== YGL140C Uncharacterized membrane protein YGL140C in Saccharomyces cerevisiae ==

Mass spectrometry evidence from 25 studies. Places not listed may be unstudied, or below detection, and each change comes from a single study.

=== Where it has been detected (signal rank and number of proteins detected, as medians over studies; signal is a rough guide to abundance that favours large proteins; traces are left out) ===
• cultured cells; no. 2100 of 3800 (19 studies, middle half 1500 to 2400)

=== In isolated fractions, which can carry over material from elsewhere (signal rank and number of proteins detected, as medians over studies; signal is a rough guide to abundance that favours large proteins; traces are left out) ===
• cultured cells, ER membranes, Elo3 immunoisolation; no. 120 of 2100 (1 study)
• cultured cells, ER membranes, Rtn1 immunoisolation; no. 150 of 1600 (1 study)
• cultured cells, vacuolar membrane; no. 470 of 2600 (1 study)
• cultured cells, carbonate-washed membranes; no. 510 of 2900 (1 study)
• cultured cells, nucleus; no. 890 of 3400 (1 study)

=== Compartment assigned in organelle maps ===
• endoplasmic reticulum; yeast cells

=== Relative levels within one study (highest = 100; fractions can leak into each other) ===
• fractions of cultured cells: ER membranes, Rtn1 immunoisolation 100, carbonate-washed membranes 18, crude membranes 8, whole 4
• fractions of cultured cells: 6,000 g pellet 100, 3,000 g pellet 90, 1,000 g pellet 78, 12,000 g pellet 49, down to 24,000 g pellet 5

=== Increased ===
• Saccharomyces cerevisiae chemostat cultures at dilution rate 0.2 per hour | nitrogen limitation (C/N 30) vs carbon limitation | 1.3× (n=2)
• Saccharomyces cerevisiae chemostat cultures at dilution rate 0.2 per hour | nitrogen limitation (C/N 50) vs carbon limitation | 1.3× (n=2)

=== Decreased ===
• Saccharomyces cerevisiae anchor-away strain cells | 42 °C for 30 min vs 25 °C, control strain | 1.8× (n=3)
• Saccharomyces cerevisiae W303-derived yeast cells | atg13 pho81 double deletion vs wild type, both under nitrogen starvation | 1.5× (n=3)

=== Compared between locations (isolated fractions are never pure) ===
• Saccharomyces cerevisiae cells expressing Elo3 bait grown in SCD complete medium | Elo3-isolated ER membranes vs whole cell lysate | 20× higher (n=3)
• Saccharomyces cerevisiae cells expressing Rtn1 bait grown in SCD complete medium | Rtn1-isolated ER membranes vs whole cell lysate | 19× higher (n=3)

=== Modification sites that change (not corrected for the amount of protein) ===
• S1167 phosphorylation (P53120): Saccharomyces cerevisiae BY4741 cells | starvation vs exponential growth | 6.8× lower (n=2)
• S1170 phosphorylation (P53120): Saccharomyces cerevisiae BY4741 cells | starvation vs exponential growth | 14× lower (n=2)
• S1212 phosphorylation (P53120): Saccharomyces cerevisiae wild-type cells grown in synthetic dextrose complete medium | nitrogen starvation vs exponential growth, wild type | 2× higher (n=6)
• S566 phosphorylation (P53120): Saccharomyces cerevisiae BY4741 cells | starvation vs exponential growth | 6× lower (n=2)